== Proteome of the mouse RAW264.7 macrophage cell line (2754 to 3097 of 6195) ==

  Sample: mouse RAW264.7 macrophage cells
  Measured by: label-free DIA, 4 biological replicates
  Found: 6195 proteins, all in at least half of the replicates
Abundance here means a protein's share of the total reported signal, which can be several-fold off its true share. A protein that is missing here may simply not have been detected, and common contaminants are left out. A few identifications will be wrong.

gene name	amount (ppm)
Ano6	26
Pik3cg	26
Erlin1	26
Stk24	26
Gde1	26
Ankrd17	26
Bckdhb	26
Arhgef10l	26
Rps6ka1	26
Map2k4	26
Dimt1	26
Rnf20	26
Bak1	26
Ndc1	26
Hspa1l	26
Mcat	26
Ddx52	26
Wdfy4	26
Ndufb5	26
Hypk	26
Dnaaf5	26
Thoc2	26
Elp2	26
Ap3m2/Ap3m1	26
Pcbd2	26
Ugdh	26
Q3TQI7	26
Wars2	26
Aldh3a2	26
Bcl10	26
Tsg101	26
Golph3	26
Ythdf2	26
Lat2	26
Dhrs9	26
Chaf1b	26
Lsm12	26
Ptpn18	26
Usp4	25
Rtf2	25
Clp1	25
Atp6ap1	25
Wdr81	25
Stk38	25
Ngdn	25
Spryd7	25
Psme3ip1	25
Eif2b1	25
Mapre2	25
Arhgap25	25
Rbm34	25
Prim1	25
Polr1g	25
Snx4	25
Leo1	25
Ylpm1	25
Morf4l1	25
Gnl3l	25
Kdm3b	25
Lig3	25
Fam114a2	25
Clec12a	25
Xdh	25
Slc5a3	25
Bdh1	25
Arhgef7	25
Surf1	25
Ube2g2	25
Eipr1	25
Rnf126	25
Vps26b	25
Mrpl53	25
Wdr3	25
Zc3h4	25
Wdr37	25
Ndufaf3	25
Rida	25
Spg21	25
Tex10	25
Sigmar1	25
Usp19	25
Tm9sf1	25
Nle1	25
Cyp20a1	25
Golt1b	25
Thoc5	25
Cdk5rap3	25
Lancl2	25
Wapl	25
Shc1	25
Seh1l	24
Rcn1	24
Trim33	24
Grsf1	24
Fcgr1	24
Prkrip1	24
Inppl1	24
Armc10	24
Trappc4	24
Pacs1	24
Slc25a20	24
Zc3h13	24
Sar1a	24
Rbmx	24
Cmss1	24
Hars2	24
Jmjd6	24
Tbc1d17	24
Mrpl55	24
Utp15	24
Mfge8	24
Ddx10	24
Uba3	24
Rbbp6	24
Rtf1	24
Selenof	24
Ttc27	24
Plbd2	24
Wdr82	24
Frmd8	24
Aven	24
Trappc12	24
Gtf3c5	24
Mrpl34	24
Rassf4	24
Dnajc10	24
Parp9	24
Gpx1	24
Slc35b2	24
Ptpn23	24
Akap10	24
Washc2	24
Hmgcs1	24
Tprkb	24
Mov10	24
Stxbp5	24
Arl6ip6	24
Idi1	24
Tsnax	24
Acp2	24
Gstp1	24
Prkra	24
Nup160	24
Phc2	24
Bloc1s4	24
Gfm2	24
Dmap1	24
Vps39	24
Ifrd1	24
Tap1	24
Phax	24
Rabgap1	23
Q8VE95	23
Slc44a1	23
Mrps10	23
Eno2	23
Nrf1	23
Pik3c3	23
Dnajb6	23
Cdc42ep4	23
D8Ertd738e	23
Polr1d	23
Bmp2k	23
Sirt2	23
Wdr33	23
Otud6b	23
Poglut3	23
Sipa1	23
Ncbp3	23
Parn	23
Actr1a	23
Eri1	23
Q8R3Y5	23
Tbk1	23
Pola1	23
Smyd5	23
Hccs	23
Ppip5k2	23
Qrsl1	23
Champ1	23
Rragc	23
Rcl1	23
Tmlhe	23
Ap3m1	23
Ppp1r8	23
Cebpz	23
Pdcd2	23
Nfatc1	23
Ssr4	23
Fdx1	23
Nol11	23
Pde6d	23
Mettl1	23
Ca13	23
Spats2	23
Dcaf7	23
Fli1	23
Txnrd2	23
Mrpl3	23
Dnaaf10	23
Clptm1	23
Bloc1s5	23
Vps52	23
Sumf1	23
Themis2	23
Gpt2	23
Dennd4b	23
Bccip	23
Top3b	23
Tia1	23
Anapc1	23
Alkbh3	23
Trappc2l	23
Micu1	23
Ap1g2	22
Ddx28	22
Luzp1	22
Timm29	22
Pofut1	22
Abt1	22
Rock1	22
Pi4ka	22
Vps33a	22
Fnta	22
Smarcb1	22
Rab4b	22
Nfatc2	22
Pi4k2a	22
Cdk14	22
Gosr2	22
Plpp1	22
Eif1	22
Ctbs	22
Ripk1	22
Abcc1	22
Lancl1	22
Sco1	22
Rock2	22
Ppp1r21	22
Rars2	22
Nup188	22
Tlr7	22
Chchd6	22
Sh3bp2	22
Acbd5	22
Ahctf1	22
Mrm3	22
IntS13	22
Hdac6	22
Fam76b	22
Plaur	22
Herc4	22
Atrx	22
Tap2	22
Man2a1	22
Gfap/Krt8/Vim/…	22
Ppp2r5a	22
Tacc1	22
Rbm42	22
Gatb	22
Xrn1	22
Dctn6	22
Dhrs4	22
Fuca1	22
Adgre1	22
Dock11	22
Rrp7a	22
Lipe	22
Slc12a9	22
Mindy1	22
Cnot9	22
Ak6	22
Ptk2	22
Creb1	22
Zfp36l2	22
Spag7	22
Timm17a	21
Rabep1	21
Maoa	21
Gpatch4	21
Enoph1	21
Washc5	21
Dlg1	21
Ndufb6	21
Utp4	21
Gins3	21
Spred1	21
Ikbkb	21
Rrm2	21
Timm10	21
Lmf2	21
Kras	21
Lactb	21
Dhx29	21
Slc30a7	21
Bicd2	21
Unc119	21
Rilpl2	21
Snf8	21
Galns	21
Zfyve19	21
Galc	21
Carhsp1	21
Ascc3	21
Pts	21
Use1	21
Fhod1	21
Myo5b/Myo5a	21
Fam98a	21
Mrps17	21
Bud31	21
Rcor1	21
Ciao3	21
Trmt5	21
Ktn1	21
Pdpk1	21
Eed	21
Mettl16	21
Idua	21
Polr1a	21
Scarb1	21
Scyl1	21
Dip2b	21
Ascc1	21
Ppp2r5c	21
Nt5dc1	21
Cmpk2	21
Ctu1	21
Diaph2	21
Pc	21
Exoc3	21
Rbm19	21
Cstf3	21
Wdr55	21
Lrrfip2	21
Nelfb	21
Syne3	21
Mccc1	21
Ddhd2	21
Itprid2	20
Rfk	20
Gopc	20
Ddx41	20
Yif1b	20